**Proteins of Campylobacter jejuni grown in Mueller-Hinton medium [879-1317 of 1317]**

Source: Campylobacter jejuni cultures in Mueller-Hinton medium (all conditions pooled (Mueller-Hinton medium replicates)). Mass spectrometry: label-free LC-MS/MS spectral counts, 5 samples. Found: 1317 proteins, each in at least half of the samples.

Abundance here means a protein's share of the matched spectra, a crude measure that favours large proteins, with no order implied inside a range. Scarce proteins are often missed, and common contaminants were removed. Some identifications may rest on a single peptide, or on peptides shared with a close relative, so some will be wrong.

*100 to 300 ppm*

| gene or accession | protein name |
| --- | --- |
| AIW09292.1 | molybdopterin containing oxidoreductase |
| AIW09298.1 | DNA-binding protein |
| AIW09313.1 | sodium:dicarboxylate symporter |
| AIW09330.1 | hypothetical protein CJH_00255 |
| AIW09341.1 | RNA polymerase sigma 70 |
| AIW09356.1 | lactate permease |
| AIW09369.1 | hypothetical protein CJH_00465 |
| AIW09376.1 | gamma-glutamyl kinase |
| AIW09398.1 | hydrolase |
| AIW09405.1 | 50S rRNA methyltransferase |
| AIW09413.1 | homoserine kinase |
| AIW09417.1 | ribosome maturation protein RimP |
| AIW09421.1 | cation ABC transporter ATP-binding protein |
| AIW09435.1 | 16S rRNA methyltransferase |
| AIW09437.1 | cytochrome CBB3 |
| AIW09438.1 | 6-carboxy-5,6,7,8-tetrahydropterin synthase |
| AIW09439.1 | radical SAM protein |
| AIW09441.1 | hypothetical protein CJH_00845 |
| AIW09442.1 | hypothetical protein CJH_00850 |
| AIW09444.1 | tRNA delta(2)-isopentenylpyrophosphate transferase |
| AIW09449.1 | hypothetical protein CJH_00890 |
| AIW09456.1 | TonB-denpendent receptor |
| AIW09477.1 | hypothetical protein CJH_01030 |
| AIW09494.1 | protein-L-isoaspartate O-methyltransferase |
| AIW09528.1 | membrane protein |
| AIW09529.1 | membrane protein |
| AIW09535.1 | 3-hydroxyacyl-ACP dehydratase |
| AIW09562.1 | molybdate-binding protein |
| AIW09564.1 | hypothetical protein CJH_01520 |
| AIW09567.1 | ATP-dependent dethiobiotin synthetase BioD |
| AIW09581.1 | peroxide stress regulator |
| AIW09582.1 | hypothetical protein CJH_01610 |
| AIW09598.1 | MFS transporter |
| AIW09599.1 | nucleoside hydrolase |
| AIW09605.1 | N-(5'-phosphoribosyl)anthranilate isomerase |
| AIW09615.1 | glycerol-3-phosphate acyltransferase |
| AIW09639.1 | orotidine 5'-phosphate decarboxylase |
| AIW09656.1 | glutamyl-tRNA amidotransferase subunit C |
| AIW09666.1 | fumarate reductase |
| AIW09677.1 | membrane protein |
| AIW09698.1 | transcriptional regulator |
| AIW09702.1 | NUDIX hydrolase |
| AIW09707.1 | DNA polymerase III subunit epsilon |
| AIW09726.1 | 50S ribosomal protein L33 |
| AIW09735.1 | ArsR family transcriptional regulator |
| AIW09744.1 | aldehyde dehydrogenase |
| AIW09755.1 | ferrochelatase |
| AIW09772.1 | membrane protein |
| AIW09774.1 | flagellar hook-basal body protein FliE |
| AIW09783.1 | 2-oxoglutarate:acceptor oxidoreductase |
| AIW09787.1 | hypothetical protein CJH_02725 |
| AIW09796.1 | flagellar cap protein FliD |
| AIW09806.1 | gamma-glutamyl phosphate reductase |
| AIW09815.1 | hypothetical protein CJH_02870 |
| AIW09824.1 | S-adenosylmethionine tRNA ribosyltransferase |
| AIW09828.1 | RNA pyrophosphohydrolase |
| AIW09835.1 | hemolysin |
| AIW09841.1 | endonuclease |
| AIW09852.1 | amidohydrolase |
| AIW09863.1 | phosphate ABC transporter ATP-binding protein |
| AIW09868.1 | hypothetical protein CJH_03150 |
| AIW09869.1 | 3-hydroxydecanoyl-ACP:CoA transacylase |
| AIW09873.1 | hydrogenase assembly protein HupF |
| AIW09876.1 | DNA polymerase III subunit delta |
| AIW09880.1 | DNA processing protein DprA |
| AIW09881.1 | Holliday junction resolvase |
| AIW09887.1 | inorganic polyphosphate/ATP-NAD kinase |
| AIW09893.1 | 3-deoxy-D-manno-octulosonate 8-phosphate phosphatase |
| AIW09894.1 | hypothetical protein CJH_03280 |
| AIW09895.1 | organic solvent tolerance protein OstA |
| AIW09909.1 | ATP-binding protein |
| AIW09916.1 | ABC transporter |
| AIW09945.1 | RNA-binding protein |
| AIW09953.1 | YggS family pyridoxal phosphate enzyme |
| AIW09956.1 | N5-glutamine S-adenosyl-L-methionine-dependent methyltransferase |
| AIW09991.1 | thymidylate kinase |
| AIW09993.1 | 3-octaprenyl-4-hydroxybenzoate carboxy-lyase |
| AIW09995.1 | ABC transporter substrate-binding protein |
| AIW09996.1 | ABC transporter substrate-binding protein |
| AIW10005.1 | quinol dehydrogenase |
| AIW10008.1 | hypothetical protein CJH_03935 |
| AIW10011.1 | hypothetical protein CJH_03950 |
| AIW10012.1 | 2-oxoglutarate:acceptor oxidoreductase |
| AIW10014.1 | formyltetrahydrofolate deformylase |
| AIW10034.1 | tetraacyldisaccharide 4'-kinase |
| AIW10036.1 | 3-deoxy-manno-octulosonate cytidylyltransferase |
| AIW10040.1 | flagellar biosynthesis protein FliP |
| AIW10044.1 | UDP pyrophosphate synthase |
| AIW10046.1 | membrane protein |
| AIW10047.1 | tRNA pseudouridine synthase A |
| AIW10049.1 | CoA-binding protein |
| AIW10051.1 | tRNA (uracil-5-)-methyltransferase |
| AIW10054.1 | ankyrin |
| AIW10057.1 | hypothetical protein CJH_04190 |
| AIW10076.1 | molybdopterin biosynthesis protein MoeA |
| AIW10088.1 | protein-disulfide isomerase |
| AIW10095.1 | Rrf2 family transcriptional regulator |
| AIW10098.1 | lagellar hook-associated protein FlgL |
| AIW10101.1 | chemotaxis protein CheY |
| AIW10103.1 | hypothetical protein CJH_04450 |
| AIW10112.1 | amino acid ABC transporter permease |
| AIW10115.1 | RNA methyltransferase |
| AIW10118.1 | hypothetical protein CJH_04525 |
| AIW10120.1 | hypothetical protein CJH_04535 |
| AIW10121.1 | hypothetical protein CJH_04540 |
| AIW10134.1 | chemotaxis protein B |
| AIW10135.1 | ribose 5-phosphate isomerase |
| AIW10137.1 | adenine phosphoribosyltransferase |
| AIW10155.1 | helicase |
| AIW10159.1 | agmatine deiminase |
| AIW10180.1 | tRNA methyltransferase |
| AIW10188.1 | hypothetical protein CJH_04935 |
| AIW10192.1 | hypothetical protein CJH_04955 |
| AIW10195.1 | hypothetical protein CJH_04975 |
| AIW10198.1 | GTP cyclohydrolase |
| AIW10204.1 | phosphoglycerate mutase |
| AIW10212.1 | queuine tRNA-ribosyltransferase |
| AIW10250.1 | succinyl-diaminopimelate desuccinylase |
| AIW10252.1 | NAD-dependent deacetylase |
| AIW10263.1 | competence damage-inducible protein A |
| AIW10266.1 | nitroreductase |
| AIW10268.1 | zinc metalloprotease |
| AIW10269.1 | hypothetical protein CJH_05375 |
| AIW10275.1 | flagellar assembly protein FliW |
| AIW10282.1 | phosphomethylpyrimidine kinase |
| AIW10283.1 | nuclease |
| AIW10286.1 | hypothetical protein CJH_05460 |
| AIW10301.1 | tRNA pseudouridine synthase B |
| AIW10315.1 | ribosomal protein L11 methyltransferase |
| AIW10330.1 | polysaccharide biosynthesis protein |
| AIW10334.1 | glycosyl transferase family 1 |
| AIW10340.1 | phosphoheptose isomerase |
| AIW10346.1 | cation-transporting ATPase |
| AIW10352.1 | cation transporter |
| AIW10361.1 | transcriptional regulator |
| AIW10405.1 | riboflavin synthase subunit alpha |
| AIW10410.1 | chemotaxis protein CheY |
| AIW10427.1 | hypothetical protein CJH_06200 |
| AIW10431.1 | radical SAM protein |
| AIW10441.1 | DNA glycosylase |
| AIW10450.1 | hydrogenase |
| AIW10451.1 | quinone-reactive Ni/Fe-hydrogenase B-type cytochrome subunit |
| AIW10494.1 | carbonic anyhydrase |
| AIW10502.1 | imidazole glycerol phosphate synthase |
| AIW10507.1 | N-acetylneuraminate synthase |
| AIW10514.1 | hypothetical protein CJH_06725 |
| AIW10517.1 | protein kinase |
| AIW10531.1 | hypothetical protein CJH_06820 |
| AIW10557.1 | nucleoside-triphosphate diphosphatase |
| AIW10558.1 | major facilitator transporter |
| AIW10583.1 | hypothetical protein CJH_07110 |
| AIW10637.1 | bacteriocin |
| AIW10643.1 | flagellar basal body protein FliL |
| AIW10647.1 | membrane protein |
| AIW10650.1 | adenylylsulfate kinase |
| AIW10680.1 |  |
| AIW10682.1 | tRNA(Ile)-lysidine synthetase |
| AIW10684.1 | hypothetical protein CJH_07635 |
| AIW10687.1 | thiamine monophosphate kinase |
| AIW10690.1 | methyltransferase |
| AIW10695.1 | flagellar hook-associated protein FlgK |
| AIW10699.1 | type II protein secretion system E protein |
| AIW10700.1 | transformation system protein |
| AIW10701.1 | ATP-binding protein |
| AIW10705.1 | hydrolase |
| AIW10723.1 | hypothetical protein CJH_07835 |
| AIW10740.1 | hypothetical protein CJH_07925 |
| AIW10741.1 | carboxynorspermidine decarboxylase |
| AIW10751.1 | diaminopimelate epimerase |
| AIW10752.1 | mannosyl-glycoprotein endo-beta-N-acetylglucosamidase |
| AIW10753.1 | DNA-binding protein |
| AIW10762.1 | allophanate hydrolase |
| AIW10770.1 | type I restriction modification protein |
| AIW10777.1 | ArsR family transcriptional regulator |
| AIW10782.1 | NADH-quinone oxidoreductase subunit M |
| AIW10789.1 | NADH dehydrogenase |
| AIW10804.1 | metallo-beta-lactamase |
| AIW10805.1 | translation initiation factor IF-1 |
| AIW10815.1 | imidazole glycerol phosphate synthase |
| AIW10816.1 | 1-(5-phosphoribosyl)-5-[(5-phosphoribosylamino)methylideneamino] imidazole-4-carboxamide isomerase |
| AIW10818.1 | imidazole glycerol phosphate synthase |
| AIW10834.1 | alpha-ketoglutarate permease |
| AIW10835.1 | adenine glycosylase |
| AIW10838.1 | riboflavin deaminase |
| AIW10839.1 | membrane protein |
| AIW10843.1 | hypothetical protein CJH_08490 |
| AIW10845.1 | biopolymer transporter ExbD |
| AIW10850.1 | ribonuclease III |
| AIW10862.1 | sulfate ABC transporter ATP-binding protein |
| AIW10864.1 | hypothetical protein CJH_08600 |
| AIW10866.1 | methionine aminopeptidase |
| AIW10867.1 | glutamate racemase |
| AIW10868.1 | hypothetical protein CJH_08620 |
| AIW10881.1 | hypothetical protein CJH_08685 |
| AIW10893.1 | CysQ protein |
| AIW10899.1 | preprotein translocase subunit SecY |
| AIW10927.1 | acetyltransferase |
| AIW10929.1 | 3-isopropylmalate dehydratase large subunit |
| AIW10930.1 | 3-isopropylmalate dehydrogenase |
| AIW10935.1 | 7-cyano-7-deazaguanine reductase |
| AIW10962.1 | hypothetical protein CJH_06685 |

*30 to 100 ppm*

| gene or accession | name |
| --- | --- |
| AIW09304.1 | 7-cyano-7-deazaguanine synthase |
| AIW09310.1 | ribosomal pseudouridine synthase |
| AIW09318.1 | membrane protein |
| AIW09326.1 | hypothetical protein CJH_00235 |
| AIW09331.1 | iron-binding protein |
| AIW09337.1 | hypothetical protein CJH_00295 |
| AIW09357.1 | cytochrome C oxidase subunit IV |
| AIW09362.1 | cytochrome C oxidase assembly protein |
| AIW09367.1 | C4-dicarboxylate ABC transporter |
| AIW09399.1 | recombinase RecO |
| AIW09400.1 | heat-shock protein |
| AIW09407.1 | inositol monophosphatase |
| AIW09412.1 | glycoprotease |
| AIW09414.1 | hypothetical protein CJH_00690 |
| AIW09416.1 | ribosome-binding factor A |
| AIW09434.1 | 50S ribosomal protein L31 |
| AIW09443.1 | prenyltransferase |
| AIW09446.1 | hypothetical protein CJH_00875 |
| AIW09460.1 | transporter |
| AIW09462.1 | serine/threonine protein phosphatase |
| AIW09463.1 | PhnA domain protein |
| AIW09480.1 | peptide transporter |
| AIW09491.1 | N-acetyltransferase GCN5 |
| AIW09501.1 | membrane protein |
| AIW09502.1 | carbonic anhydrase |
| AIW09515.1 | hypothetical protein CJH_01270 |
| AIW09521.1 | dihydroorotase |
| AIW09532.1 | tautomerase |
| AIW09541.1 | Sua5 YciO YrdC YwlC family protein |
| AIW09547.1 | UDP-2,3-diacylglucosamine hydrolase |
| AIW09560.1 | molybdenum ABC transporter permease |
| AIW09586.1 | endoribonuclease L-PSP |
| AIW09590.1 | hypothetical protein CJH_01650 |
| AIW09592.1 | ferredoxin |
| AIW09594.1 | flagellar biosynthesis protein FlhB |
| AIW09609.1 | flagellar motor switch protein FliN |
| AIW09614.1 | dihydroneopterin aldolase |
| AIW09633.1 | hypothetical protein CJH_01865 |
| AIW09638.1 | hypothetical protein CJH_01890 |
| AIW09640.1 | transcription antitermination protein NusB |
| AIW09645.1 | shikimate kinase |
| AIW09649.1 | hydrogenase-4 component G |
| AIW09657.1 | colicin V synthesis protein |
| AIW09679.1 | transcriptional regulator |
| AIW09681.1 | ABC transporter substrate-binding protein |
| AIW09687.1 | membrane protein |
| AIW09690.1 | phospho-N-acetylmuramoyl-pentapeptide-transferase |
| AIW09716.1 | MFS transporter |
| AIW09723.1 | amino acid ABC transporter permease |
| AIW09740.1 | short-chain dehydrogenase |
| AIW09749.1 | methyltransferase |
| AIW09752.1 | HIT family hydrolase |
| AIW09768.1 | 1-acyl-sn-glycerol-3-phosphate acyltransferase |
| AIW09795.1 | flagellar protein FlaG |
| AIW09798.1 | hypothetical protein CJH_02780 |
| AIW09827.1 | coproporphyrinogen III oxidase |
| AIW09836.1 | riboflavin kinase |
| AIW09838.1 | hypothetical protein CJH_03000 |
| AIW09848.1 | transporter |
| AIW09867.1 | hypothetical protein CJH_03145 |
| AIW09874.1 | hydrogenase nickel incorporation protein HypA |
| AIW09882.1 | hypothetical protein CJH_03220 |
| AIW09883.1 | methionine sulfoxide reductase A |
| AIW09891.1 | lytic transglycosylase |
| AIW09900.1 | peptide transporter |
| AIW09902.1 | membrane protein |
| AIW09908.1 | hypothetical protein CJH_03355 |
| AIW09912.1 | C4-dicarboxylate ABC transporter |
| AIW09914.1 | potassium transporter KtrB |
| AIW09917.1 | hypothetical protein CJH_03425 |
| AIW09939.1 | hypothetical protein CJH_03545 |
| AIW09954.1 | flagellin |
| AIW09981.1 | HrcA family transcriptional regulator |
| AIW09986.1 | FkbM family methyltransferase |
| AIW09994.1 | flagellar basal body P-ring biosynthesis protein FlgA |
| AIW10006.1 | quinol dehydrogenase |
| AIW10013.1 | multifunctional Cca protein |
| AIW10020.1 | prevent-host-death protein |
| AIW10032.1 | beta-lactamase |
| AIW10043.1 | hypothetical protein CJH_04120 |
| AIW10052.1 | sodium:proton antiporter |
| AIW10059.1 | hypothetical protein CJH_04200 |
| AIW10061.1 | molybdopterin-guanine dinucleotide biosynthesis protein B |
| AIW10067.1 | hypothetical protein CJH_04245 |
| AIW10070.1 | membrane protein |
| AIW10091.1 | hypothetical protein CJH_04380 |
| AIW10092.1 | cell division protein |
| AIW10119.1 | hypothetical protein CJH_04530 |
| AIW10127.1 | carbon starvation protein CstA |
| AIW10129.1 | amino acid ABC transporter permease |
| AIW10138.1 | membrane protein |
| AIW10145.1 | sodium:alanine symporter |
| AIW10149.1 | hypothetical protein CJH_04690 |
| AIW10154.1 | hypothetical protein CJH_04750 |
| AIW10171.1 | 50S ribosomal protein L34 |
| AIW10172.1 | diadenosine tetraphosphatase |
| AIW10183.1 | nuclease |
| AIW10199.1 | 16S rRNA methyltransferase |
| AIW10214.1 | membrane protein |
| AIW10222.1 | cytochrome C |
| AIW10244.1 | AraC family transcriptional regulator |
| AIW10245.1 | thiamine-phosphate pyrophosphorylase |
| AIW10258.1 | coiled-coil protein |
| AIW10264.1 | acetyltransferase |
| AIW10281.1 | thiamine-phosphate pyrophosphorylase |
| AIW10303.1 | 4-diphosphocytidyl-2C-methyl-D-erythritol kinase |
| AIW10304.1 | single-stranded DNA-binding protein |
| AIW10306.1 | ATP-dependent Clp protease ClpS |
| AIW10310.1 | membrane protein |
| AIW10311.1 | methionine sulfoxide reductase B |
| AIW10317.1 | membrane protein |
| AIW10333.1 | glycosyltransferase |
| AIW10335.1 | glycosyl transferase family A |
| AIW10338.1 | ADP-heptose--LPS heptosyltransferase |
| AIW10343.1 | D,D-heptose 1,7-bisphosphate phosphatase |
| AIW10351.1 | heavy-metal-associated domain-containing protein |
| AIW10386.1 | 2-oxobutyrate oxidase |
| AIW10387.1 | ABC transporter substrate-binding protein |
| AIW10395.1 | 5,10-methenyltetrahydrofolate synthetase |
| AIW10404.1 | laccase |
| AIW10411.1 | iron-binding protein |
| AIW10418.1 | potassium transporter |
| AIW10426.1 | 4-hydroxythreonine-4-phosphate dehydrogenase |
| AIW10438.1 | RDD family protein |
| AIW10444.1 | phosphotyrosine protein phosphatase |
| AIW10449.1 | recombinase RecR |
| AIW10454.1 | FAD-dependent cmnm(5)s(2)U34 oxidoreductase |
| AIW10472.1 | rod shape-determining protein RodA |
| AIW10486.1 | N-acetyltransferase |
| AIW10487.1 | acyl carrier protein |
| AIW10489.1 | hypothetical protein CJH_06585 |
| AIW10491.1 | 3-oxoacyl-ACP synthase |
| AIW10492.1 | acyl carrier protein |
| AIW10496.1 | acyl carrier protein |
| AIW10498.1 | CMP-N-acetylneuraminic acid synthetase |
| AIW10499.1 | nucleotidase |
| AIW10515.1 | carbonic anyhydrase |
| AIW10516.1 | hypothetical protein CJH_06735 |
| AIW10522.1 | molybdopterin-guanine dinucleotide biosynthesis protein A |
| AIW10523.1 | phospholipase |
| AIW10528.1 | hypothetical protein CJH_06800 |
| AIW10529.1 | plasmid stabilization protein |
| AIW10530.1 | histidine kinase |
| AIW10540.1 | cytochrome C |
| AIW10543.1 | histidine phosphotransferase |
| AIW10555.1 | toluene tolerance protein |
| AIW10564.1 | hypothetical protein CJH_07010 |
| AIW10570.1 | DNA-binding protein |
| AIW10571.1 | endoribonuclease L-PSP |
| AIW10576.1 | hypothetical protein CJH_07070 |
| AIW10579.1 | triosephosphate isomerase |
| AIW10582.1 | nicotinate-nucleotide adenylyltransferase |
| AIW10587.1 | hypothetical protein CJH_07130 |
| AIW10589.1 | hypothetical protein CJH_07140 |
| AIW10596.1 | tail protein |
| AIW10598.1 | hypothetical protein CJH_07185 |
| AIW10614.1 | hypothetical protein CJH_07270 |
| AIW10633.1 | host-nuclease inhibitor protein Gam |
| AIW10644.1 | 4'-phosphopantetheinyl transferase |
| AIW10645.1 | membrane protein |
| AIW10652.1 | glutamine amidotransferase |
| AIW10657.1 | sugar transferase |
| AIW10677.1 | capsule polysaccharide transporter |
| AIW10679.1 | ATP-binding protein |
| AIW10691.1 | flagellar P-ring protein FlgI |
| AIW10714.1 | hypothetical protein CJH_07785 |
| AIW10726.1 | membrane protein |
| AIW10730.1 | segregation protein A |
| AIW10739.1 | Tat pathway signal protein |
| AIW10743.1 | molybdenum cofactor biosynthesis protein MoaD |
| AIW10750.1 | dephospho-CoA kinase |
| AIW10766.1 | transcriptional regulator |
| AIW10771.1 | cell filamentation protein Fic |
| AIW10773.1 | cupin |
| AIW10776.1 | permease |
| AIW10778.1 | transcriptional regulator |
| AIW10783.1 | NADH:ubiquinone oxidoreductase subunit L |
| AIW10819.1 | phosphoribosyl-AMP cyclohydrolase |
| AIW10831.1 | heme ABC transporter ATP-binding protein |
| AIW10833.1 | radical SAM protein |
| AIW10841.1 | serine/threonine transporter |
| AIW10851.1 | ribonuclease H |
| AIW10852.1 | hypothetical protein CJH_08540 |
| AIW10854.1 | nitrogen-fixing protein NifU |
| AIW10855.1 | histidine kinase |
| AIW10857.1 | hypothetical protein CJH_08565 |
| AIW10861.1 | ABC transporter permease |
| AIW10865.1 | hypothetical protein CJH_08605 |
| AIW10880.1 | hypothetical protein CJH_08680 |
| AIW10889.1 | UDP-N-acetylenolpyruvoylglucosamine reductase |
| AIW10898.1 | multidrug DMT transporter permease |
| AIW10928.1 | isopropylmalate isomerase |
| AIW10934.1 | membrane protein |
| AIW10940.1 | Holliday junction resolvase |

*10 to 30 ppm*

| id | protein |
| --- | --- |
| AIW09297.1 | ribonuclease HII |
| AIW09327.1 | flagellar hook-length control protein |
| AIW09345.1 | 2-amino-4-hydroxy-6-hydroxymethyldihydropteridine pyrophosphokinase |
| AIW09478.1 | hypothetical protein CJH_01035 |
| AIW09511.1 | cysteine permease |
| AIW09527.1 | cytochrome C |
| AIW09554.1 | acetyltransferase |
| AIW09563.1 | biotin biosynthesis protein BioC |
| AIW09566.1 | adenosylmethionine-8-amino-7-oxononanoate aminotransferase |
| AIW09643.1 | membrane protein |
| AIW09671.1 | hypothetical protein CJH_02055 |
| AIW09686.1 | phosphoenolpyruvate carboxykinase |
| AIW09762.1 | hypothetical protein CJH_02590 |
| AIW09771.1 | rhodanese |
| AIW09800.1 | membrane protein |
| AIW09803.1 | C4-dicarboxylate ABC transporter |
| AIW09834.1 | membrane protein |
| AIW09849.1 | sulfurase |
| AIW09858.1 | acyltransferase |
| AIW09890.1 | TatD family hydrolase |
| AIW10009.1 | oxidoreductase |
| AIW10080.1 | para-aminobenzoate synthase |
| AIW10083.1 | thiol:disulfide interchange protein DsbA |
| AIW10170.1 | ribonuclease P |
| AIW10218.1 | branched-chain amino acid ABC transporter permease |
| AIW10224.1 | membrane protein |
| AIW10230.1 | phosphoribosyltransferase |
| AIW10255.1 | membrane protein |
| AIW10299.1 | hypothetical protein CJH_05530 |
| AIW10355.1 | membrane protein |
| AIW10358.1 | hypothetical protein CJH_05840 |
| AIW10412.1 | CopG family transcriptional regulator |
| AIW10419.1 | hypothetical protein CJH_06160 |
| AIW10500.1 | N-acetyltransferase |
| AIW10572.1 | C4-dicarboxylate ABC transporter |
| AIW10586.1 | repressor |
| AIW10590.1 | DNA adenine methylase |
| AIW10597.1 | tail sheath protein |
| AIW10601.1 | phage tail protein |
| AIW10698.1 | general secretion pathway protein F |
| AIW10718.1 | cytochrome oxidase subunit I |
| AIW10747.1 | CRISPR-associated protein Cas1 |
| AIW10795.1 | peptide ABC transporter ATP-binding protein |
| AIW10825.1 | phosphatidylglycerophosphatase |